Title: Mex3d, RNA-binding protein MEX3D, Mus musculus [Q3UE17]

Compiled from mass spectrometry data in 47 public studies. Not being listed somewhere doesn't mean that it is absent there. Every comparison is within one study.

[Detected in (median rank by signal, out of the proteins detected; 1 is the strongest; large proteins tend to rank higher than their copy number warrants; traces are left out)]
* mIMCD3 cells; no. 2000 of 5400 (1 study)
* embryonic cerebral cortex; no. 2400 of 6200 (2 studies, 2100 to 2800)
* testis; no. 2900 of 7800 (4 studies, 1200 to 6200)
* round spermatids; no. 2500 of 6100 (2 studies, 2000 to 3100)
* pancreatic cancer cells; no. 2900 of 7100 (1 study)
* pancreatic epithelial cells; no. 2700 of 5400 (1 study)
* spermatogonia; no. 2600 of 4600 (1 study)
* NIH-3T3 cells; no. 3300 of 6800 (1 study)
* cortical neurons (Mus musculus with West Nile virus); no. 2800 of 4800 (1 study)
* cortical neurons; no. 3200 of 5800 (6 studies, 3100 to 4500)
* neuroblastoma tumor; no. 4000 of 8200 (2 studies, 3800 to 4100)
* lung adenocarcinoma cells; no. 3400 of 5500 (1 study)
* C2C12 cells; no. 3900 of 7200 (1 study)
* fibroblasts; no. 3200 of 4800 (1 study)
* Hepa 1-6 cells; no. 3100 of 4500 (1 study)
* kidney; no. 3900 of 6800 (1 study)
* embryonic fibroblasts; no. 4200 of 7300 (4 studies, 3100 to 5600)
* primary myoblasts; no. 3900 of 6000 (1 study)
* spermatocytes; no. 4600 of 7000 (1 study)
* muscle stem cells; no. 4800 of 6900 (1 study)
* somites; no. 5300 of 7800 (1 study)
* posterior presomitic mesoderm; no. 5300 of 7800 (1 study)
* kidney glomerulus; no. 6100 of 8800 (1 study)
* primary neurons; no. 6400 of 9200 (1 study)

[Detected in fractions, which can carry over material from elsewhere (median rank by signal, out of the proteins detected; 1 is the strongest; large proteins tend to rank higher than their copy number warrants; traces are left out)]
* iKras PDAC cells, RNA-bound proteins (OOPS interface); no. 770 of 2600 (1 study)

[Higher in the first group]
* Compound 27 Elovl1 inhibitor (7 days) vs vehicle [membrane fraction of bone marrow cells from INR leukemic mice co-cultured with bone marrow endothelial cells]: 2.4-fold (n=3)
* ethanol vs untreated, in wild-type cells [mouse kidney medullary (KM) cells]: quantified only in WT EtOH (n=3)
* round spermatids vs late diplotene spermatocytes [sorted male germ cells from mouse testis]: quantified only in Round spermatids (n=3)

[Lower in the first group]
* Myc knockout vs control [splenic follicular B cells from mice, sorted and activated in culture with anti-IgM and IL-4 for 24 h]: quantified only in Control (n=3)
* 4 weeks vs 1 week of age [brain of C57BL/6J mice]: 1.5-fold (n=9)
* CYLD-deficient vs wild-type, day 3 of reprogramming [mouse embryonic fibroblasts and early iPSC colonies during reprogramming with Yamanaka factors]: 1.8-fold (n=3)
* IgE, IL-4 and IL-33 vs untreated [cultured primary mouse mast cells]: 1.9-fold (n=4)
* zygotene vs leptotene spermatocytes [sorted male germ cells from mouse testis]: 1.9-fold (n=3)
* NHWD870 (4 mg/kg, 3 weeks) vs untreated [testis of six-week-old male C57 mice]: 1.7-fold (n=3)

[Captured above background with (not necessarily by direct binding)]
* Myc-BirA*-TRIM9 deltaRING pull-down vs Myc-BirA* alone [streptavidin pull-downs of biotinylated proteins from cultured mouse embryonic cortical neurons]: 2.7-fold (n=2)
* Myc-BirA*-TRIM67 deltaRING pull-down vs Myc-BirA* alone [streptavidin pull-downs of biotinylated proteins from cultured mouse embryonic cortical neurons]: 2.4-fold (n=2)
* Homer1 intrabody-TurboID vs control TurboID [biotinylated proteins captured from hippocampal CA1 pyramidal neurons of mice]: quantified only in Homer1-TurboID (n=4)

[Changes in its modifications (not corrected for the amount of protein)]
* S484 phosphorylation (Q3UE17): 4OHT induction of cRAF-ErT2 (2 h) vs non-induced, both with DMSO [Erk1-knockout, Erk2-null mouse embryonic stem cells expressing analogue-sensitive Erk2 Q103A and inducible cRAF-ErT2]: 1.6-fold higher (n=3)
* S495 phosphorylation (Q3UE17): EPO vs untreated, wild-type JAK2 [mouse Ba/F3 pro-B cells expressing JAK2]: 2.6-fold lower (n=4)
* S570 phosphorylation (E9PUA0): 72 h of epiblast-like cell induction vs untreated [mouse embryonic stem cells (E14TG2a) differentiated towards epiblast-like cells]: 7.9-fold higher (n=4)
* T491 phosphorylation (Q3UE17): EPO vs untreated, wild-type JAK2 [mouse Ba/F3 pro-B cells expressing JAK2]: 2.1-fold lower (n=4)
* T491 phosphorylation (Q3UE17): ruxolitinib and EPO vs EPO alone, wild-type JAK2 [mouse Ba/F3 pro-B cells expressing JAK2]: 1.6-fold higher (n=4)